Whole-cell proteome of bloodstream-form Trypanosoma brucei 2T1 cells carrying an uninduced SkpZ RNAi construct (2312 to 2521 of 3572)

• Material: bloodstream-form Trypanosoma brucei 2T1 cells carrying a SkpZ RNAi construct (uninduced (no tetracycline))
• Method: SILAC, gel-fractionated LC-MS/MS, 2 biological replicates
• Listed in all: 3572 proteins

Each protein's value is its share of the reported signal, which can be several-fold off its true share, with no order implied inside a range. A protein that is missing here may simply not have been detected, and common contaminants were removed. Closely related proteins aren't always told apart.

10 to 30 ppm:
Deoxyhypusine synthase regulatory subunit (DHSp) [Q4GZD1]; retrotransposon hot spot (RHS) protein, putative (Tb11.v5.0326) [Tb11.v5.0326.1-p1]; methyltransferase domain containing protein, putative (Tb11.v5.0775) [Tb11.v5.0775.1-p1]; chaperone protein DnaJ, putative (Tb927.1.1960); mRNA processing protein, putative (Tb927.1.3010); retrotransposon hot spot protein (RHS, pseudogene), putative (Tb927.1.330) [Tb927.1.330:pseudogenic_transcript-p1]; DNA-directed RNA polymerase III, putative (Tb927.1.540); hypothetical protein, conserved (Tb927.10.10030) [Tb927.10.10030:mRNA-p1]; hypothetical protein, conserved (Tb927.10.11150) [Tb927.10.11150:mRNA-p1]; hypothetical protein, conserved (Tb927.10.12180) [Tb927.10.12180:mRNA-p1]; predicted S. cerevisiae Got1 homologue (Tb927.10.12420) [Tb927.10.12420:mRNA-p1]; ttaggg binding factor (Tb927.10.12850) [Tb927.10.12850:mRNA-p1]; ADP-ribosylation factor-like protein 2-binding protein, putative (Tb927.10.13650) [Tb927.10.13650:mRNA-p1]; phosphatidic acid phosphatase, putative (Tb927.10.13930) [Tb08.27P2.110]; paralyzed flagella protein 20 (Tb927.10.13960) [Tb927.10.13960:mRNA-p1]; dynein light chain, putative (Tb927.10.15580) [Tb927.10.15580:mRNA-p1]; RNA binding protein, putative (Tb927.10.15870) [Tb927.10.15870:mRNA-p1]; hypothetical protein, conserved (Tb927.10.2650) [Tb927.10.2650:mRNA-p1]; POC1 centriolar protein homolog (Tb927.10.2860) [Tb927.10.2860:mRNA-p1]; hypothetical protein, conserved (Tb927.10.2930) [Tb927.10.2930:mRNA-p1]; succinate dehydrogenase subunit (Tb927.10.3040) [Tb927.10.3040:mRNA-p1]; CMGC/MAPK protein kinase, putative (Tb927.10.3230) [Tb927.10.3230:mRNA-p1]; CMGC/MAPK protein kinase, putative (Tb927.10.3340) [Tb927.10.3340:mRNA-p1]; predicted SAP domain protein (Tb927.10.4440) [Tb927.10.4440:mRNA-p1]; Uncharacterized protein (Tb927.10.4490) [Tb10.v4.0039]; dolicholphosphate-mannose synthase, putative (Tb927.10.4700) [Tb927.10.4700:mRNA-p1].
GPI inositol deacylase precursor (Tb927.10.4780) [Tb927.10.4780:mRNA-p1]; mitochondrial ATP synthase epsilon chain (Tb927.10.5050) [Tb927.10.5050:mRNA-p1]; GPI transamidase component Tta2 (Tb927.10.5080) [Tb927.10.5080:mRNA-p1]; Centrosomal protein of 57 kDa, putative (Tb927.10.5990) [Tb927.10.5990:mRNA-p1]; hypothetical protein, conserved (Tb927.10.6020) [Tb927.10.6020:mRNA-p1]; caltractin, putative (Tb927.10.6980) [Tb927.10.6980:mRNA-p1]; D-tyrosyl-tRNA deacylase, putative (Tb927.10.7190) [Tb927.10.7190:mRNA-p1]; RNA-binding protein, putative (Tb927.10.7470) [Tb927.10.7470:mRNA-p1]; Pentatricopeptide repeat protein (PPR), putative (Tb927.10.810) [Tb927.10.810:mRNA-p1]; hypothetical protein, conserved (Tb927.10.8240) [Tb927.10.8240:mRNA-p1]; small GTPase, putative (Tb927.10.8560) [Tb927.10.8560:mRNA-p1]; flagellum transition zone component (Tb927.10.8590) [Tb927.10.8590:mRNA-p1]; hook complex protein, conserved (Tb927.10.8820) [Tb927.10.8820:mRNA-p1]; hypothetical protein, conserved (Tb927.10.9150) [Tb927.10.9150:mRNA-p1]; invariant surface glycoprotein, putative (Tb927.10.9450) [Tb927.10.9450:mRNA-p1]; mitochondrial intermediate peptidase (Tb927.10.9820) [Tb927.10.9820:mRNA-p1]; Component of motile flagella 12 (Tb927.10.9870) [Tb927.10.9870:mRNA-p1]; Golgi SNAP receptor complex member 1, putative (Tb927.11.10270) [Tb927.11.10270:mRNA-p1]; UDP-N-acetylglucosamine-dolichyl-phosphate N-acetylglucosaminephosphotransferase, putative (Tb927.11.10450) [Tb927.11.10450:mRNA-p1]; Adaptor protein complex AP-3 subunit beta-3 (Tb927.11.10650) [Tb927.11.10650:mRNA-p1]; SWI/SNF-related helicase, putative (Tb927.11.10730) [Tb927.11.10730:mRNA-p1]; 32 kDa ER-associated protein (Tb927.11.10870) [Tb927.11.10870:mRNA-p1]; U5 snRNP-specific 40 kDa protein (Tb927.11.11150) [Tb927.11.11150:mRNA-p1]; hypothetical protein, conserved (Tb927.11.11170) [Tb927.11.11170:mRNA-p1]; hypothetical protein, conserved (Tb927.11.11260) [Tb927.11.11260:mRNA-p1]; nucleotidyl transferase, putative (Tb927.11.11700) [Tb927.11.11700:mRNA-p1].
kinetoplastid kinetochore protein 19 (Tb927.11.12420) [Tb927.11.12420:mRNA-p1]; cell division cycle phosphatase 14, putative (Tb927.11.12430) [Tb927.11.12430:mRNA-p1]; hypothetical protein, conserved (Tb927.11.12470) [Tb927.11.12470:mRNA-p1]; prefoldin subunit 2, putative (Tb927.11.12680) [Tb927.11.12680:mRNA-p1]; Domain of unknown function (DUF4486), putative (Tb927.11.12840) [Tb927.11.12840:mRNA-p1]; mitochondrial import inner membrane translocase subunit tim17 (Tb927.11.13290) [Tb927.11.13290:mRNA-p1]; hypothetical protein, conserved (Tb927.11.13340) [Tb927.11.13340:mRNA-p1]; hypothetical protein, conserved (Tb927.11.13860) [Tb927.11.13860:mRNA-p1]; hypothetical protein, conserved (Tb927.11.14920) [Tb927.11.14920:mRNA-p1]; hypothetical protein, conserved (Tb927.11.15180) [Tb927.11.15180:mRNA-p1]; amino acid transporter, putative (Tb927.11.15950) [Tb927.11.15950:mRNA-p1]; hypothetical protein, conserved (Tb927.11.16230) [Tb927.11.16230:mRNA-p1]; choline kinase (Tb927.11.2090) [Tb927.11.2090:mRNA-p1]; NUC173 domain containing protein, putative (Tb927.11.2510) [Tb927.11.2510:mRNA-p1]; diphthamide biosynthesis enzyme Dph1/Dph2 domain containing protein, putative (Tb927.11.2630) [Tb927.11.2630:mRNA-p1]; hypothetical protein, conserved (Tb927.11.3110) [Tb927.11.3110:mRNA-p1]; ras-like small GTPase, putative (Tb927.11.3320) [Tb927.11.3320.1:mRNA-p1]; RNA-binding protein 34, putative (Tb927.11.3340) [Tb927.11.3340:mRNA-p1]; XPA-interacting protein, putative (Tb927.11.3550) [Tb927.11.3550:mRNA-p1]; glycosyltransferase family-like protein, putative (Tb927.11.3900) [Tb927.11.3900:mRNA-p1]; hypothetical protein, conserved (Tb927.11.4000) [Tb927.11.4000:mRNA-p1]; hypothetical protein, conserved (Tb927.11.4030) [Tb927.11.4030:mRNA-p1]; hypothetical protein, conserved (Tb927.11.4230) [Tb927.11.4230:mRNA-p1]; 40S ribosomal protein S12 (Tb927.11.4290) [Tb927.11.4290:mRNA-p1]; leucine-rich repeat protein (LRRP), putative (Tb927.11.5190) [Tb927.11.5190:mRNA-p1]; chaperone protein DnaJ, putative (Tb927.11.5220) [Tb927.11.5220:mRNA-p1].
hypothetical protein, conserved (Tb927.11.5700) [Tb927.11.5700:mRNA-p1]; Optic atrophy 3 protein (OPA3), putative (Tb927.11.6850) [Tb927.11.6850:mRNA-p1]; pantothenate kinase subunit, putative (Tb927.11.7290) [Tb927.11.7290:mRNA-p1]; phosphoadenosine phosphosulfate reductase-like protein (Tb927.11.7420) [Tb927.11.7420:mRNA-p1]; hypothetical protein, conserved (Tb927.11.7850) [Tb927.11.7850:mRNA-p1]; Sas10/Utp3/C1D family/Sas10 C-terminal domain containing protein, putative (Tb927.11.8050) [Tb927.11.8050:mRNA-p1]; ULK family pseudokinase, putative (Tb927.11.8150) [Tb927.11.8150:mRNA-p1]; hypothetical protein, conserved (Tb927.11.8300) [Tb927.11.8300:mRNA-p1]; sodium/hydrogen exchanger, putative (Tb927.11.840) [Tb927.11.840.1-p1]; hypothetical protein, conserved (Tb927.11.8430) [Tb927.11.8430:mRNA-p1]; Amastin surface glycoprotein, putative (Tb927.11.8450) [Tb927.11.8450:mRNA-p1]; DNA topoisomerase III, putative (Tb927.11.9170) [Tb927.11.9170:mRNA-p1]; hypothetical protein, conserved (Tb927.11.9320) [Tb927.11.9320:mRNA-p1]; Snf7, putative (Tb927.11.9630) [Tb927.11.9630:mRNA-p1]; calmodulin, putative (Tb927.11.9790) [Tb927.11.9790:mRNA-p1]; small GTP-binding protein RAB6, putative (Tb927.2.2130) [Tb927.2.2130:mRNA-p1]; GRIP-related Arf-binding domain containing protein, putative (Tb927.2.3990) [Tb927.2.3990:mRNA-p1]; hypothetical protein, conserved (Tb927.2.5130) [Tb927.2.5130:mRNA-p1]; hypothetical protein, conserved (Tb927.3.1350) [Tb927.3.1350:mRNA-p1]; TPR repeat, putative (Tb927.3.2200) [Tb927.3.2200:mRNA-p1]; hypothetical protein, conserved (Tb927.3.2350) [Tb927.3.2350:mRNA-p1]; multicopper oxidase, putative (Tb927.3.2870) [Tb927.3.2870:mRNA-p1]; lipase domain protein, putative (Tb927.3.3870) [Tb927.3.3870:mRNA-p1]; Cell growth-regulating nucleolar protein, putative (Tb927.3.3970) [Tb927.3.3970:mRNA-p1]; 5-AMP-activated protein kinase catalytic subunit alpha, putative (Tb927.3.4560); cdc2-related kinase 10, putative (Tb927.3.4670) [Tb927.3.4670:mRNA-p1].
LETM1 and EF-hand domain-containing protein 1, putative (Tb927.3.4920) [Tb927.3.4920:mRNA-p1]; hypothetical protein, conserved (Tb927.3.5070) [Tb927.3.5070:mRNA-p1]; UDP-GlcNAc:alpha3-D-mannoside beta-1,2-N-acetylglucosaminyltransferase I (Tb927.3.5660) [Tb927.3.5660:mRNA-p1]; N-acetyltransferase complex ARD1 subunit, putative (Tb927.3.610); hypothetical protein (Tb927.4.1230) [Tb927.4.1230:mRNA-p1]; peroxisome biogenesis factor 1, putative (Tb927.4.1250) [Tb927.4.1250:mRNA-p1]; ZFP family member, putative (Tb927.4.1310) [Tb927.4.1310:mRNA-p1]; Serine/threonine-protein phosphatase 2A catalytic subunit, putative (Tb927.4.1870) [Tb927.4.1870:mRNA-p1]; Component of motile flagella 8 (Tb927.4.2140) [Tb927.4.2140:mRNA-p1]; dolichyl-P-Man:GDP-Man1GlcNAc2-PP-dolichyl alpha-1,3-mannosyltransferase, putative (Tb927.4.2230) [Tb927.4.2230:mRNA-p1]; eukaryotic translation initiation factor 2-alpha kinase 2 (Tb927.4.2500) [Tb927.4.2500:mRNA-p1]; Component of motile flagella 18 (Tb927.4.3130) [Tb927.4.3130:mRNA-p1]; hypothetical protein, conserved (Tb927.4.330) [Tb927.4.330:mRNA-p1]; nucleolar protein, putative (Tb927.4.3840) [Tb927.4.3840:mRNA-p1]; hypothetical protein, conserved (Tb927.4.3900) [Tb927.4.3900:mRNA-p1]; phosphatidylinositol 4-kinase, putative (Tb927.4.420) [Tb927.4.420:mRNA-p1]; Nucleoporin NUP64 (Tb927.4.4310) [Tb927.4.4310:mRNA-p1]; divalent cation tolerance protein, putative (Tb927.4.4320) [Tb927.4.4320:mRNA-p1]; Domain of unknown function (DUF4498), putative (Tb927.4.4340) [Tb927.4.4340:mRNA-p1]; diphthine synthase, putative (Tb927.4.4650) [Tb927.4.4650:mRNA-p1]; hypothetical protein, conserved (Tb927.4.5160) [Tb927.4.5160:mRNA-p1]; Iron-sulfur assembly protein 2 (Tb927.5.1030) [Tb927.5.1030:mRNA-p1]; Acidic leucine-rich nuclear phosphoprotein 32 family member (Tb927.5.1270) [Tb927.5.1270:mRNA-p1]; Eukaryotic translation initiation factor 4 gamma 1 (Tb927.5.1490) [Tb927.5.1490:mRNA-p1]; hypothetical protein, conserved (Tb927.5.1990) [Tb927.5.1990.1:mRNA-p1]; Peptidase C19, ubiquitin carboxyl-terminal hydrolase, putative (Tb927.5.2400) [Tb927.5.2400:mRNA-p1].
2-oxoglutarate (2OG) and Fe(II)-dependent oxygenase superfamily protein, putative (Tb927.5.300b); small ubiquitin-related modifier (Tb927.5.3210) [Tb927.5.3210:mRNA-p1]; Pre-mRNA polyadenylation factor FIP1 (Tb927.5.4320) [Tb927.5.4320:mRNA-p1]; hypothetical protein, conserved (Tb927.5.570) [Tb927.5.570:mRNA-p1]; hypothetical protein, conserved (Tb927.5.820) [Tb927.5.820:mRNA-p1]; cyclin 3 (Tb927.6.1460) [Tb927.6.1460.1:mRNA-p1]; essential nuclear protein 1, putative (Tb927.6.1900) [Tb927.6.1900:mRNA-p1]; sphingolipid delta 4 desaturase, putative (Tb927.6.3000) [Tb927.6.3000:mRNA-p1]; C2H2 type zinc-finger (2 copies), putative (Tb927.6.3250) [Tb927.6.3250:mRNA-p1]; Present in the outer mitochondrial membrane proteome 31 (Tb927.6.3680) [Tb927.6.3680:mRNA-p1]; hypothetical protein, conserved (Tb927.6.4260) [Tb927.6.4260:mRNA-p1]; 3-hydroxy-3-methylglutaryl-CoA reductase, putative (Tb927.6.4540) [Tb927.6.4540:mRNA-p1]; Protein of unknown function (DUF773), putative (Tb927.6.5000) [Tb927.6.5000:mRNA-p1]; conserved protein (Tb927.6.570) [Tb927.6.570:mRNA-p1]; Pumilio homology domain family member 4 (Tb927.6.820) [Tb927.6.820:mRNA-p1]; ISWI complex protein (Tb927.7.1060) [Tb927.7.1060:mRNA-p1]; hypothetical protein, conserved (Tb927.7.1220) [Tb927.7.1220:mRNA-p1]; hypothetical protein, conserved (Tb927.7.1460) [Tb927.7.1460:mRNA-p1]; Cleavage factor I 25 kDa subunit, putative (Tb927.7.1620) [Tb927.7.1620:mRNA-p1]; Trypanosomal VSG domain containing protein, putative (Tb927.7.180) [Tb927.7.180:mRNA-p1]; Beta-lactamase superfamily domain containing protein, putative (Tb927.7.3170) [Tb927.7.3170:mRNA-p1]; expression site-associated gene 7 (ESAG7) protein, putative (Tb927.7.3260) [Tb927.7.3260:mRNA-p1]; WD domain, G-beta repeat, putative (Tb927.7.3290) [Tb927.7.3290:mRNA-p1]; Vacuolar protein 14 C-terminal Fig4p binding, putative (Tb927.7.3530) [Tb927.7.3530:mRNA-p1]; Cold-shock DNA-binding domain containing protein, putative (Tb927.7.3810) [Tb927.7.3810:mRNA-p1]; hypothetical protein, conserved (Tb927.7.4120) [Tb927.7.4120:mRNA-p1].
hypothetical protein, conserved (Tb927.7.4250) [Tb927.7.4250:mRNA-p1]; SUMO-interacting motif-containing protein (Tb927.7.4450) [Tb927.7.4450:mRNA-p1]; hypothetical protein, conserved (Tb927.7.4750) [Tb927.7.4750:mRNA-p1]; hypothetical protein, conserved (Tb927.7.5610) [Tb927.7.5610:mRNA-p1]; GTP-binding protein, putative (Tb927.7.580) [Tb927.7.580:mRNA-p1]; hypothetical protein, conserved (Tb927.7.5850) [Tb927.7.5850:mRNA-p1]; Autophagy-related protein 8.2 (Tb927.7.5910) [Tb927.7.5910:mRNA-p1]; receptor-type adenylate cyclase GRESAG 4, putative (Tb927.7.6070) [Tb927.7.6070:mRNA-p1]; Domain of unknown function (DUF3508), putative (Tb927.7.6280) [Tb927.7.6280:mRNA-p1]; metallo-peptidase, Clan MK, Family M67 (Tb927.7.6470) [Tb927.7.6470:mRNA-p1]; Probable N6-adenine methyltransferase, putative (Tb927.7.6620) [Tb927.7.6620.2:mRNA-p1]; Vta1 like, putative (Tb927.7.7140) [Tb927.7.7140:mRNA-p1]; nitroreductase (Tb927.7.7230) [Tb927.7.7230:mRNA-p1]; centrin, putative (Tb927.8.1080) [Tb927.8.1080:mRNA-p1]; vacuolar-type Ca2+-ATPase, putative (Tb927.8.1160) [Tb927.8.1160:mRNA-p1]; hypothetical protein, conserved (pseudogene) (Tb927.8.1220) [Tb927.8.1220:pseudogenic_transcript-p1]; serine peptidase, Clan S-, family S54, putative (Tb927.8.1810) [Tb927.8.1810:mRNA-p1]; Concanavalin A-like lectin/glucanases superfamily/Beige/BEACH domain containing protein, putative (Tb927.8.2060) [Tb927.8.2060:mRNA-p1]; ER degradation-enhancing alpha-mannosidase-like protein 1, putative (Tb927.8.2910) [Tb927.8.2910:mRNA-p1]; Gryzun, putative trafficking through Golgi, putative (Tb927.8.3490) [Tb927.8.3490:mRNA-p1]; MORN repeat, putative (Tb927.8.3780) [Tb927.8.3780:mRNA-p1]; carnitine O-palmitoyltransferase, putative (Tb927.8.590) [Tb927.8.590:mRNA-p1]; Sedlin, N-terminal conserved region, putative (Tb927.8.5900) [Tb927.8.5900:mRNA-p1]; hypothetical protein, conserved (Tb927.8.6050) [Tb927.8.6050:mRNA-p1]; Trypanosome basal body component protein (Tb927.8.6070) [Tb927.8.6070:mRNA-p1]; Nucleoporin NUP76 (Tb927.8.6250) [Tb927.8.6250:mRNA-p1].
clathrin assembly sigma-adaptin protein 3, putative (Tb927.8.6680) [Tb927.8.6680:mRNA-p1]; hypothetical protein, conserved (Tb927.8.7760) [Tb927.8.7760:mRNA-p1]; Uncharacterised conserved protein, putative (Tb927.9.10140) [Tb927.9.10140:mRNA-p1]; 3-demethylubiquinone-9 3-methyltransferase, putative (Tb927.9.10580) [Tb927.9.10580:mRNA-p1]; Fusaric acid resistance protein-like, putative (Tb927.9.11770) [Tb927.9.11770:mRNA-p1]; ankyrin repeat protein, putative (Tb927.9.13100) [Tb927.9.13100:mRNA-p1]; metacaspase 5, putative (Tb927.9.14220) [Tb927.9.14220:mRNA-p1]; ankyrin-repeat protein, putative (Tb927.9.15400) [Tb927.9.15400:mRNA-p1]; membrane protein YIP1, putative (Tb927.9.2050) [Tb927.9.2050:mRNA-p1]; hypothetical protein (Tb927.9.2075) [Tb927.9.2075:mRNA-p1]; hypothetical protein, conserved (Tb927.9.2420) [Tb927.9.2420:mRNA-p1]; TLC domain containing protein, putative (Tb927.9.2560) [Tb927.9.2560:mRNA-p1]; deoxyhypusine hydroxylase, putative (Tb927.9.2580) [Tb927.9.2580:mRNA-p1]; hypothetical protein, conserved (Tb927.9.2980) [Tb927.9.2980:mRNA-p1]; thioredoxin (Tb927.9.3370) [Tb927.9.3370:mRNA-p1]; U5Cwc21 small nuclear ribonucleoprotein (Tb927.9.3480) [Tb927.9.3480:mRNA-p1]; hypothetical protein, conserved (Tb927.9.3620) [Tb927.9.3620:mRNA-p1]; Mitochondrial pyruvate carrier 1 (Tb927.9.3780) [Tb927.9.3780:mRNA-p1]; Beat-regulation protein (Tb927.9.4420) [Tb927.9.4420:mRNA-p1]; phosphomevalonate kinase protein, putative (Tb927.9.5170) [Tb927.9.5170:mRNA-p1]; conserved protein (Tb927.9.5220) [Tb927.9.5220:mRNA-p1]; general transcription factor IIB (Tb927.9.5710) [Tb927.9.5710:mRNA-p1]; E1-like ubiquitin-activating enzyme, putative (Tb927.9.6040) [Tb927.9.6040:mRNA-p1]; hypothetical protein, conserved (Tb927.9.7980) [Tb927.9.7980:mRNA-p1]; hypothetical protein, conserved (Tb927.9.8820) [Tb927.9.8820:mRNA-p1]; hypothetical protein, conserved (Tb927.9.9260) [Tb927.9.9260:mRNA-p1].
Tetratricopeptide repeat protein 29 (TTC29) [Q57ZB2]; PBP1-interacting protein XAC1 (XAC1) [Q57Y88].